SPOCK1 (Testican-1) in Macaca mulatta

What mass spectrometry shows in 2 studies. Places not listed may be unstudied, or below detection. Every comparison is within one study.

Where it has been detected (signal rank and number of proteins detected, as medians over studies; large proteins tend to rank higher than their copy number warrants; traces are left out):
• pituitary gland; rank 860 of 7200 (1 study)
• cerebrospinal fluid; rank 370 of 750 (1 study)
• superior temporal gyrus; rank 2700 of 6000 (1 study)
• supramarginal gyrus; rank 2800 of 6200 (1 study)
• hippocampus; rank 4100 of 5800 (1 study)